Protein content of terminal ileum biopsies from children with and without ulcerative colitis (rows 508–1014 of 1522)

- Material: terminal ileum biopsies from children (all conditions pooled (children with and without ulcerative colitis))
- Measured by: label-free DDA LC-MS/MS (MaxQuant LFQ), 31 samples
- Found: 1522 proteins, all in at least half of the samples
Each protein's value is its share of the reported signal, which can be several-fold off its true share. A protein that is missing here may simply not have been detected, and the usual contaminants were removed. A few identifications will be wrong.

| Rank | Gene | Abundance (ppm) | Found in |
| --- | --- | --- | --- |
| 508 | RAP1B/RAP1BL | 250 | 31/31 |
| 509 | NDUFB9 | 250 | 24/31 |
| 510 | EFHD2 | 250 | 30/31 |
| 511 | HLA-DRB1 | 250 | 31/31 |
| 512 | DEFA3 | 250 | 29/31 |
| 513 | MYO1C | 250 | 31/31 |
| 514 | KHK | 250 | 29/31 |
| 515 | FGB | 240 | 31/31 |
| 516 | PCBP2 | 240 | 31/31 |
| 517 | ALPI | 240 | 30/31 |
| 518 | PPP2R1A | 240 | 31/31 |
| 519 | SEC23A | 240 | 31/31 |
| 520 | HMGN2 | 240 | 31/31 |
| 521 | CCT6A | 240 | 31/31 |
| 522 | RPS6 | 240 | 31/31 |
| 523 | SULT1B1 | 240 | 31/31 |
| 524 | CAV1 | 240 | 31/31 |
| 525 | MISP | 240 | 31/31 |
| 526 | LMAN1 | 240 | 31/31 |
| 527 | RAB6A | 240 | 31/31 |
| 528 | CKAP4 | 240 | 31/31 |
| 529 | RPL24 | 240 | 31/31 |
| 530 | SLC5A1 | 240 | 31/31 |
| 531 | RPL26/RPL26L1 | 230 | 31/31 |
| 532 | ACO1 | 230 | 31/31 |
| 533 | HNRNPF | 230 | 31/31 |
| 534 | PRDX5 | 230 | 30/31 |
| 535 | RPL22 | 230 | 31/31 |
| 536 | SNRPD2 | 230 | 31/31 |
| 537 | CRYZ | 230 | 31/31 |
| 538 | CAPG | 230 | 31/31 |
| 539 | DDX39B | 230 | 31/31 |
| 540 | SLC67A1 | 230 | 23/31 |
| 541 | PA2G4 | 230 | 31/31 |
| 542 | HMGB2 | 230 | 31/31 |
| 543 | TNC | 230 | 31/31 |
| 544 | ACADM | 230 | 31/31 |
| 545 | PGRMC1 | 230 | 31/31 |
| 546 | CYCS | 220 | 31/31 |
| 547 | TMEM109 | 220 | 21/31 |
| 548 | AGR3 | 220 | 30/31 |
| 549 | GATD3 | 220 | 31/31 |
| 550 | SLC25A11 | 220 | 31/31 |
| 551 | ARHGDIB | 220 | 31/31 |
| 552 | PARP1 | 220 | 31/31 |
| 553 | AK3 | 220 | 31/31 |
| 554 | NDUFV2 | 220 | 29/31 |
| 555 | CASP1 | 220 | 31/31 |
| 556 | CCT5 | 220 | 31/31 |
| 557 | EPRS1 | 220 | 31/31 |
| 558 | VDAC3 | 220 | 30/31 |
| 559 | COX6B1 | 220 | 30/31 |
| 560 | CORO1B | 220 | 31/31 |
| 561 | SAMHD1 | 220 | 30/31 |
| 562 | MTHFD1 | 210 | 31/31 |
| 563 | EIF3A | 210 | 31/31 |
| 564 | SUMO2 | 210 | 31/31 |
| 565 | COPG1 | 210 | 31/31 |
| 566 | HIBCH | 210 | 31/31 |
| 567 | RPS21 | 210 | 31/31 |
| 568 | ARL6IP5 | 210 | 31/31 |
| 569 | S100A4 | 210 | 31/31 |
| 570 | COL4A2 | 210 | 30/31 |
| 571 | TAPBP | 210 | 31/31 |
| 572 | RPS20 | 210 | 31/31 |
| 573 | ALDH6A1 | 210 | 31/31 |
| 574 | ACE | 210 | 29/31 |
| 575 | NONO | 210 | 30/31 |
| 576 | RPS29 | 210 | 20/31 |
| 577 | PSMA6 | 210 | 31/31 |
| 578 | ARPC2 | 210 | 31/31 |
| 579 | PSMA4 | 210 | 31/31 |
| 580 | RAB14 | 210 | 29/31 |
| 581 | COL4A1/COL4A5 | 200 | 31/31 |
| 582 | ACOX1 | 200 | 29/31 |
| 583 | PDHA1 | 200 | 31/31 |
| 584 | DDAH1 | 200 | 31/31 |
| 585 | NANS | 200 | 31/31 |
| 586 | VPS35 | 200 | 31/31 |
| 587 | RPL17 | 200 | 31/31 |
| 588 | RPN2 | 200 | 31/31 |
| 589 | ARF3/ARF1 | 200 | 28/31 |
| 590 | YWHAQ | 200 | 31/31 |
| 591 | FUBP1 | 200 | 31/31 |
| 592 | SRSF4 | 200 | 31/31 |
| 593 | LAMC1 | 200 | 31/31 |
| 594 | GLRX | 200 | 31/31 |
| 595 | SEC31A | 200 | 31/31 |
| 596 | UBE2V1 | 200 | 31/31 |
| 597 | CMA1 | 190 | 28/31 |
| 598 | TPD52 | 190 | 31/31 |
| 599 | TMT1A | 190 | 28/31 |
| 600 | CHCHD3 | 190 | 31/31 |
| 601 | UQCRH | 190 | 31/31 |
| 602 | TPM4 | 190 | 30/31 |
| 603 | DSTN | 190 | 31/31 |
| 604 | CPNE3 | 190 | 31/31 |
| 605 | VASP | 190 | 31/31 |
| 606 | UGGT1 | 190 | 31/31 |
| 607 | PPP1CA | 190 | 31/31 |
| 608 | NDRG1 | 190 | 30/31 |
| 609 | RPS12 | 180 | 31/31 |
| 610 | ST13/ST13P5/ST13P4 | 180 | 31/31 |
| 611 | MAP4 | 180 | 31/31 |
| 612 | H1-10 | 180 | 31/31 |
| 613 | PDHB | 180 | 30/31 |
| 614 | NUMA1 | 180 | 31/31 |
| 615 | HSPA4 | 180 | 31/31 |
| 616 | RPS7 | 180 | 30/31 |
| 617 | TYMP | 180 | 31/31 |
| 618 | CLTA | 180 | 31/31 |
| 619 | CRYL1 | 180 | 31/31 |
| 620 | CSRP1 | 180 | 30/31 |
| 621 | RPL32 | 180 | 30/31 |
| 622 | ILF3 | 180 | 31/31 |
| 623 | ALDH1B1 | 180 | 31/31 |
| 624 | SH3BGRL3 | 180 | 21/31 |
| 625 | CAPNS1 | 180 | 30/31 |
| 626 | ELAVL1 | 180 | 31/31 |
| 627 | SFXN1 | 180 | 31/31 |
| 628 | EEF1B2 | 180 | 31/31 |
| 629 | TMSB10 | 180 | 31/31 |
| 630 | PYGB | 180 | 31/31 |
| 631 | PSMA7/PSMA8 | 180 | 29/31 |
| 632 | PAICS | 180 | 31/31 |
| 633 | DDOST | 180 | 31/31 |
| 634 | ARPC5 | 170 | 31/31 |
| 635 | POSTN | 170 | 27/31 |
| 636 | ETFDH | 170 | 30/31 |
| 637 | HNRNPH3 | 170 | 31/31 |
| 638 | CA1 | 170 | 31/31 |
| 639 | DDX3X | 170 | 31/31 |
| 640 | IQGAP2 | 170 | 31/31 |
| 641 | DARS1 | 170 | 31/31 |
| 642 | BLVRB | 170 | 29/31 |
| 643 | PLIN3 | 170 | 31/31 |
| 644 | PDXDC1 | 170 | 30/31 |
| 645 | PSMA2 | 170 | 31/31 |
| 646 | REEP5 | 170 | 31/31 |
| 647 | ABCD3 | 170 | 30/31 |
| 648 | PKP2 | 170 | 31/31 |
| 649 | SERPINB6 | 170 | 28/31 |
| 650 | APEX1 | 170 | 31/31 |
| 651 | LMO7 | 170 | 29/31 |
| 652 | PSMA5 | 160 | 30/31 |
| 653 | ARF4 | 160 | 31/31 |
| 654 | RPS23 | 160 | 31/31 |
| 655 | RAB10 | 160 | 31/31 |
| 656 | ATP6V1B2 | 160 | 31/31 |
| 657 | ABHD14B | 160 | 31/31 |
| 658 | IVD | 160 | 31/31 |
| 659 | SLC25A20 | 160 | 31/31 |
| 660 | ESD | 160 | 31/31 |
| 661 | PPA1 | 160 | 31/31 |
| 662 | LGALS3BP | 160 | 31/31 |
| 663 | ACAT1 | 160 | 31/31 |
| 664 | RPL35A | 160 | 31/31 |
| 665 | STAT3 | 160 | 31/31 |
| 666 | CYP3A4/CYP3A7 | 160 | 30/31 |
| 667 | DLAT | 160 | 31/31 |
| 668 | RTCB | 160 | 31/31 |
| 669 | RPL36A | 160 | 31/31 |
| 670 | ANP32A | 160 | 30/31 |
| 671 | DBNL | 160 | 31/31 |
| 672 | AKR1B1 | 160 | 31/31 |
| 673 | ILK | 160 | 31/31 |
| 674 | SEPTIN11 | 160 | 31/31 |
| 675 | NAMPT | 160 | 30/31 |
| 676 | BPNT1 | 160 | 30/31 |
| 677 | HSD17B11 | 160 | 31/31 |
| 678 | EPPK1 | 150 | 31/31 |
| 679 | RNH1 | 150 | 31/31 |
| 680 | MYO6 | 150 | 30/31 |
| 681 | CAST | 150 | 31/31 |
| 682 | WARS1 | 150 | 30/31 |
| 683 | PCNA | 150 | 30/31 |
| 684 | ITLN2 | 150 | 24/31 |
| 685 | UQCRQ | 150 | 31/31 |
| 686 | RPS17 | 150 | 30/31 |
| 687 | SEC61B | 150 | 31/31 |
| 688 | CD44 | 150 | 31/31 |
| 689 | OCIAD2 | 150 | 31/31 |
| 690 | HSD17B2 | 150 | 29/31 |
| 691 | SSBP1 | 150 | 31/31 |
| 692 | TPM1 | 150 | 27/31 |
| 693 | MATR3 | 150 | 29/31 |
| 694 | APEH | 140 | 30/31 |
| 695 | GLO1 | 140 | 31/31 |
| 696 | PSMB9 | 140 | 26/31 |
| 697 | DHRS4 | 140 | 31/31 |
| 698 | TSTD1 | 140 | 31/31 |
| 699 | CORO1C | 140 | 31/31 |
| 700 | CKB | 140 | 26/31 |
| 701 | MAPK3 | 140 | 31/31 |
| 702 | HSD17B12 | 140 | 31/31 |
| 703 | RPS26/RPS26P11 | 140 | 19/31 |
| 704 | CDH1 | 140 | 31/31 |
| 705 | CPO | 140 | 28/31 |
| 706 | APOB | 140 | 28/31 |
| 707 | ADD1 | 140 | 31/31 |
| 708 | CHMP4B | 140 | 31/31 |
| 709 | TRIM28 | 140 | 30/31 |
| 710 | GC | 140 | 30/31 |
| 711 | CYB5R3 | 140 | 30/31 |
| 712 | RPL37A | 140 | 31/31 |
| 713 | GSTA2 | 140 | 22/31 |
| 714 | USO1 | 140 | 31/31 |
| 715 | DDX5 | 140 | 31/31 |
| 716 | AP2M1 | 140 | 30/31 |
| 717 | DSC2 | 140 | 25/31 |
| 718 | VAPA | 140 | 30/31 |
| 719 | BDH2 | 140 | 30/31 |
| 720 | LPP | 130 | 31/31 |
| 721 | SNX3 | 130 | 31/31 |
| 722 | NDUFA4 | 130 | 29/31 |
| 723 | APOA2 | 130 | 31/31 |
| 724 | S100A8 | 130 | 31/31 |
| 725 | SNX2 | 130 | 29/31 |
| 726 | STOM | 130 | 31/31 |
| 727 | IGHA2 | 130 | 20/31 |
| 728 | H1-3 | 130 | 31/31 |
| 729 | HMGCL | 130 | 31/31 |
| 730 | ERAP1 | 130 | 30/31 |
| 731 | ITGB4 | 130 | 31/31 |
| 732 | HNRNPUL2 | 130 | 31/31 |
| 733 | GRN | 130 | 31/31 |
| 734 | SOD2 | 130 | 30/31 |
| 735 | ZYX | 130 | 31/31 |
| 736 | PRKAR2A | 130 | 31/31 |
| 737 | RAB8A | 130 | 31/31 |
| 738 | ORM1 | 130 | 30/31 |
| 739 | ME2 | 130 | 31/31 |
| 740 | NAPRT | 130 | 31/31 |
| 741 | HMGN1 | 130 | 30/31 |
| 742 | CGN | 130 | 29/31 |
| 743 | ATIC | 130 | 31/31 |
| 744 | UBE2N/UBE2NL | 130 | 30/31 |
| 745 | CPT2 | 130 | 30/31 |
| 746 | PLCB3 | 130 | 30/31 |
| 747 | ANXA13 | 130 | 30/31 |
| 748 | TTC38 | 130 | 30/31 |
| 749 | EML4 | 130 | 31/31 |
| 750 | JCHAIN | 130 | 31/31 |
| 751 | DENND4C | 130 | 21/31 |
| 752 | PGRMC2 | 130 | 31/31 |
| 753 | TRA2B | 130 | 30/31 |
| 754 | NDUFV1 | 120 | 31/31 |
| 755 | RBM14 | 120 | 30/31 |
| 756 | NDUFS6 | 120 | 28/31 |
| 757 | ATP5F1D | 120 | 17/31 |
| 758 | IST1 | 120 | 31/31 |
| 759 | SEC61A1/SEC61A2 | 120 | 31/31 |
| 760 | ERLIN2 | 120 | 31/31 |
| 761 | MAT2A | 120 | 30/31 |
| 762 | EIF3E | 120 | 31/31 |
| 763 | DNM2 | 120 | 31/31 |
| 764 | AKR7A2 | 120 | 31/31 |
| 765 | LAMP1 | 120 | 26/31 |
| 766 | APRT | 120 | 31/31 |
| 767 | EIF4A3 | 120 | 30/31 |
| 768 | KANK2 | 120 | 26/31 |
| 769 | CTTN | 120 | 31/31 |
| 770 | KIF5B | 120 | 31/31 |
| 771 | ASPN | 120 | 26/31 |
| 772 | NDUFA7 | 120 | 31/31 |
| 773 | GSS | 120 | 30/31 |
| 774 | CD59 | 120 | 23/31 |
| 775 | MARCKS | 120 | 31/31 |
| 776 | ITGA6 | 120 | 30/31 |
| 777 | F13A1 | 120 | 24/31 |
| 778 | AFG3L2 | 120 | 31/31 |
| 779 | DMBT1 | 120 | 26/31 |
| 780 | ERH | 120 | 30/31 |
| 781 | RHOA | 120 | 30/31 |
| 782 | HMGN4 | 120 | 30/31 |
| 783 | TMOD3 | 120 | 31/31 |
| 784 | XPNPEP1 | 120 | 31/31 |
| 785 | KHDRBS1 | 120 | 31/31 |
| 786 | IARS2 | 120 | 30/31 |
| 787 | ALDH7A1 | 120 | 31/31 |
| 788 | NMES1 | 120 | 26/31 |
| 789 | ASL | 120 | 29/31 |
| 790 | RAC1/RAC3 | 120 | 30/31 |
| 791 | GCG | 120 | 28/31 |
| 792 | PRPF8 | 120 | 31/31 |
| 793 | SSR4 | 120 | 29/31 |
| 794 | NAALADL1 | 120 | 29/31 |
| 795 | AP1B1 | 120 | 28/31 |
| 796 | NOP56 | 120 | 31/31 |
| 797 | POR | 120 | 30/31 |
| 798 | GSTM3 | 120 | 31/31 |
| 799 | FBL | 120 | 31/31 |
| 800 | FUCA1 | 110 | 30/31 |
| 801 | TOMM70 | 110 | 30/31 |
| 802 | EIF3L | 110 | 31/31 |
| 803 | ATP5ME | 110 | 27/31 |
| 804 | SMIM24 | 110 | 28/31 |
| 805 | ZG16 | 110 | 24/31 |
| 806 | GRB2 | 110 | 30/31 |
| 807 | PSMB3 | 110 | 23/31 |
| 808 | PDCD4 | 110 | 31/31 |
| 809 | DDAH2 | 110 | 31/31 |
| 810 | AKR1D1 | 110 | 27/31 |
| 811 | NSF | 110 | 31/31 |
| 812 | SRSF6 | 110 | 30/31 |
| 813 | TMX1 | 110 | 30/31 |
| 814 | LRRC59 | 110 | 31/31 |
| 815 | LBR | 110 | 30/31 |
| 816 | AHCYL2 | 110 | 29/31 |
| 817 | LSP1 | 110 | 29/31 |
| 818 | PGLS | 110 | 31/31 |
| 819 | CNN1 | 110 | 30/31 |
| 820 | PDLIM5 | 110 | 31/31 |
| 821 | LAMA5 | 110 | 31/31 |
| 822 | COPB1 | 110 | 30/31 |
| 823 | NDUFA9 | 110 | 30/31 |
| 824 | RPL27A | 110 | 29/31 |
| 825 | CAVIN1 | 110 | 28/31 |
| 826 | TPT1 | 110 | 29/31 |
| 827 | DSG2 | 110 | 30/31 |
| 828 | SPCS2 | 110 | 31/31 |
| 829 | HDLBP | 110 | 31/31 |
| 830 | PSMB8 | 110 | 31/31 |
| 831 | B4DLN1 | 110 | 31/31 |
| 832 | TM9SF3 | 110 | 29/31 |
| 833 | AP2A1 | 110 | 31/31 |
| 834 | MTARC2 | 110 | 29/31 |
| 835 | MAPK1 | 110 | 30/31 |
| 836 | EIF3C/EIF3CL | 110 | 31/31 |
| 837 | FKBP1A | 110 | 21/31 |
| 838 | SNRPB/SNRPN | 110 | 27/31 |
| 839 | CFH | 110 | 29/31 |
| 840 | UQCRB | 110 | 27/31 |
| 841 | IGKV3-20 | 110 | 16/31 |
| 842 | SRSF7 | 100 | 27/31 |
| 843 | CCAR2 | 100 | 31/31 |
| 844 | TSPO | 100 | 28/31 |
| 845 | GLS | 100 | 29/31 |
| 846 | PTGES3 | 100 | 29/31 |
| 847 | VAT1 | 100 | 29/31 |
| 848 | EIF4B | 100 | 31/31 |
| 849 | SHMT2 | 100 | 31/31 |
| 850 | PSMB4 | 100 | 26/31 |
| 851 | RPL35 | 100 | 27/31 |
| 852 | TMED10 | 100 | 28/31 |
| 853 | BDH1 | 100 | 30/31 |
| 854 | EPB41L2 | 100 | 31/31 |
| 855 | RAB5C | 100 | 31/31 |
| 856 | CYBB | 100 | 31/31 |
| 857 | FAHD1 | 100 | 26/31 |
| 858 | ACTR1A/ACTR1B | 100 | 31/31 |
| 859 | PFKP | 100 | 31/31 |
| 860 | RPS15 | 100 | 29/31 |
| 861 | CD151 | 100 | 29/31 |
| 862 | VTA1 | 100 | 17/31 |
| 863 | COX7A2 | 100 | 17/31 |
| 864 | UFM1 | 99 | 19/31 |
| 865 | DDB1 | 99 | 30/31 |
| 866 | GLG1 | 99 | 31/31 |
| 867 | HK1 | 99 | 30/31 |
| 868 | CRAT | 98 | 29/31 |
| 869 | TMT1B | 98 | 30/31 |
| 870 | KTN1 | 98 | 30/31 |
| 871 | FAM3C | 98 | 28/31 |
| 872 | CAPZA2 | 98 | 28/31 |
| 873 | SNRNP200 | 98 | 31/31 |
| 874 | HNRNPAB | 98 | 30/31 |
| 875 | RANBP1 | 98 | 27/31 |
| 876 | CP | 97 | 25/31 |
| 877 | EHD2 | 97 | 31/31 |
| 878 | DCTN1 | 97 | 31/31 |
| 879 | PSMB10 | 97 | 31/31 |
| 880 | VARS1 | 97 | 30/31 |
| 881 | NDUFB10 | 96 | 26/31 |
| 882 | TARDBP | 96 | 31/31 |
| 883 | FARSB | 96 | 29/31 |
| 884 | PSMD2 | 96 | 30/31 |
| 885 | ATP1B3 | 96 | 27/31 |
| 886 | RPL27 | 96 | 30/31 |
| 887 | HNRNPA0 | 96 | 31/31 |
| 888 | HDGF | 96 | 26/31 |
| 889 | PRELP | 96 | 29/31 |
| 890 | DHRS7 | 95 | 23/31 |
| 891 | REG1A | 95 | 22/31 |
| 892 | HPX | 94 | 29/31 |
| 893 | PSMD1 | 93 | 31/31 |
| 894 | CYFIP1 | 93 | 30/31 |
| 895 | SLC3A1 | 93 | 28/31 |
| 896 | DPP3 | 93 | 31/31 |
| 897 | CHGA | 93 | 26/31 |
| 898 | ITGB2 | 93 | 24/31 |
| 899 | NPEPPS | 93 | 30/31 |
| 900 | UFL1 | 92 | 31/31 |
| 901 | AP1G1 | 92 | 31/31 |
| 902 | MYO7B | 92 | 28/31 |
| 903 | SARNP | 92 | 31/31 |
| 904 | SFXN3 | 90 | 30/31 |
| 905 | NDUFA10 | 90 | 27/31 |
| 906 | TICAM2/TMED7 | 89 | 29/31 |
| 907 | RARS1 | 89 | 29/31 |
| 908 | ATP6V1A | 89 | 31/31 |
| 909 | FKBP4 | 89 | 30/31 |
| 910 | EPS8L2 | 89 | 31/31 |
| 911 | HSDL2 | 89 | 31/31 |
| 912 | PSMC6 | 89 | 31/31 |
| 913 | ERGIC1 | 88 | 30/31 |
| 914 | LGALS9 | 88 | 26/31 |
| 915 | STX7 | 88 | 31/31 |
| 916 | PDZK1/PDZK1P1 | 88 | 27/31 |
| 917 | CAMK2D | 88 | 31/31 |
| 918 | GFUS | 88 | 29/31 |
| 919 | CLDN3 | 88 | 28/31 |
| 920 | CLIC5 | 87 | 25/31 |
| 921 | PC | 87 | 29/31 |
| 922 | FAM3B | 87 | 22/31 |
| 923 | AADAC | 87 | 23/31 |
| 924 | ENTPD5 | 87 | 29/31 |
| 925 | TRIM25 | 87 | 31/31 |
| 926 | ALDH3A2 | 87 | 27/31 |
| 927 | HLA-C | 87 | 26/31 |
| 928 | AKR7A3 | 87 | 26/31 |
| 929 | UGT2A3 | 87 | 25/31 |
| 930 | RALA | 87 | 28/31 |
| 931 | ALDOC | 86 | 30/31 |
| 932 | CAPN2 | 86 | 30/31 |
| 933 | GMFG | 85 | 28/31 |
| 934 | MBNL1 | 85 | 30/31 |
| 935 | SPCS3 | 85 | 24/31 |
| 936 | CNPY2 | 84 | 30/31 |
| 937 | AP3B1 | 84 | 25/31 |
| 938 | PTPN6 | 84 | 28/31 |
| 939 | PPA2 | 84 | 29/31 |
| 940 | CDC37 | 84 | 31/31 |
| 941 | DDX1 | 84 | 30/31 |
| 942 | SF3B3 | 84 | 31/31 |
| 943 | GDA | 84 | 28/31 |
| 944 | NUCB1 | 83 | 30/31 |
| 945 | APMAP | 83 | 30/31 |
| 946 | SRP9 | 83 | 28/31 |
| 947 | PRPF19 | 83 | 31/31 |
| 948 | MT-ATP8 | 83 | 29/31 |
| 949 | TES | 83 | 31/31 |
| 950 | AARS1 | 83 | 31/31 |
| 951 | SLC12A2 | 83 | 28/31 |
| 952 | GLIPR2 | 82 | 28/31 |
| 953 | HSD17B10 | 82 | 29/31 |
| 954 | BOLA2 | 82 | 28/31 |
| 955 | TNXB | 82 | 29/31 |
| 956 | EIF6 | 81 | 25/31 |
| 957 | VAMP3/VAMP2 | 80 | 29/31 |
| 958 | C4A | 79 | 31/31 |
| 959 | FLII | 79 | 30/31 |
| 960 | LYPLA1 | 79 | 29/31 |
| 961 | EPS8L3 | 79 | 26/31 |
| 962 | FERMT3 | 79 | 30/31 |
| 963 | THRAP3 | 79 | 31/31 |
| 964 | GBP1 | 79 | 31/31 |
| 965 | TFG | 79 | 19/31 |
| 966 | NDUFB7 | 79 | 22/31 |
| 967 | EPHX1 | 79 | 31/31 |
| 968 | IGHV3-7/IGHV3-21/IGHV3-48/… | 79 | 29/31 |
| 969 | PKP3 | 78 | 29/31 |
| 970 | USP5 | 78 | 31/31 |
| 971 | PSMC2 | 78 | 27/31 |
| 972 | TARS1 | 77 | 22/31 |
| 973 | SET/SETSIP | 77 | 27/31 |
| 974 | GK/GK3 | 77 | 29/31 |
| 975 | API5 | 77 | 31/31 |
| 976 | ARHGAP1 | 77 | 31/31 |
| 977 | PML | 77 | 30/31 |
| 978 | DCTN2 | 77 | 31/31 |
| 979 | RPS6KA3 | 77 | 30/31 |
| 980 | RPL21 | 77 | 29/31 |
| 981 | RTRAF | 77 | 27/31 |
| 982 | SF3B1 | 76 | 31/31 |
| 983 | RPS27L | 76 | 17/31 |
| 984 | IGLL5/IGLC1 | 76 | 29/31 |
| 985 | APOH | 76 | 30/31 |
| 986 | FHL2 | 76 | 31/31 |
| 987 | VAPB | 76 | 30/31 |
| 988 | MAGOHB | 76 | 27/31 |
| 989 | SNU13 | 75 | 30/31 |
| 990 | EPB41L3 | 75 | 19/31 |
| 991 | DNPEP | 75 | 30/31 |
| 992 | SLC15A1 | 75 | 28/31 |
| 993 | S100A9 | 75 | 29/31 |
| 994 | SERPINH1 | 75 | 27/31 |
| 995 | SRP14 | 75 | 22/31 |
| 996 | COA3 | 75 | 28/31 |
| 997 | DNAJA1 | 74 | 31/31 |
| 998 | DCXR | 74 | 29/31 |
| 999 | LAMB1 | 73 | 30/31 |
| 1000 | VTN | 73 | 26/31 |
| 1001 | DAD1 | 73 | 30/31 |
| 1002 | ATP2B4 | 72 | 31/31 |
| 1003 | TFAM | 72 | 28/31 |
| 1004 | ACSF2 | 72 | 27/31 |
| 1005 | FASN | 72 | 30/31 |
| 1006 | CTSS | 72 | 25/31 |
| 1007 | SLC25A6 | 72 | 24/31 |
| 1008 | SRC | 72 | 30/31 |
| 1009 | NDUFA2 | 72 | 29/31 |
| 1010 | SNRNP70 | 71 | 30/31 |
| 1011 | MOGS | 71 | 29/31 |
| 1012 | UFC1 | 71 | 27/31 |
| 1013 | RPL9 | 71 | 28/31 |
| 1014 | NDUFB4 | 71 | 25/31 |